Title: Intracellular metabolites in human BT-474 breast cancer cells after 24 h of 20 µM C75 versus vehicle

BT-474 breast carcinoma cells were grown in RPMI-1640 with dialysed serum and given 20 µM C75 or DMSO for 24 h, then extracted with cold 80% methanol. C75 is a widely used fatty acid synthase inhibitor, although its specificity has been questioned, and the study found that several commonly used FASN inhibitors do not reproduce the metabolic signature of FASN inhibition. The extracts were measured by targeted HILIC tandem mass spectrometry in negative ion mode, covering organic acids, cofactors and acyl-CoAs.

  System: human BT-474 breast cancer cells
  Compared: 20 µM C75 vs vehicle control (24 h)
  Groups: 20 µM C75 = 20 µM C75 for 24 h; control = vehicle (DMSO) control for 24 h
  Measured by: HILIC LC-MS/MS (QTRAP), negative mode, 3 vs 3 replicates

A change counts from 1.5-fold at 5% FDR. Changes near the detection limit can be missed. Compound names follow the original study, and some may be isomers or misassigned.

Of 46 compounds compared, 1 was higher and none lower in “20 µM C75” than in “control”.

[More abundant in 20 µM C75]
Lauroyl-CoA: 2.1-fold.

Lauroyl-CoA, a 12-carbon acyl-CoA present at very low levels, rises 2.1-fold. Malonyl-CoA, a classic marker of FASN blockade, is not among the changes.